Title: Oryza sativa Os06g0712200 protein (Os06g0712200) [Q5Z802]

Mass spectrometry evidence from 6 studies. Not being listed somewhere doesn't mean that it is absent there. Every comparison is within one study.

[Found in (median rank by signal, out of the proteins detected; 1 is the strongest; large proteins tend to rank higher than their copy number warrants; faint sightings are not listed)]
leaf: #2100 of 7700 (4 studies, 2000 to 3000)
shoot (Oryza sativa with Rhizoctonia solani): #1800 of 4300 (1 study)
shoot: #1800 of 4300 (1 study)
seed: #2700 of 6000 (1 study)
seedling: #2400 of 4200 (1 study)

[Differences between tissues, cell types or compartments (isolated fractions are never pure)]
seed vs leaf, in Oryza sativa: 1.6-fold lower (n=3)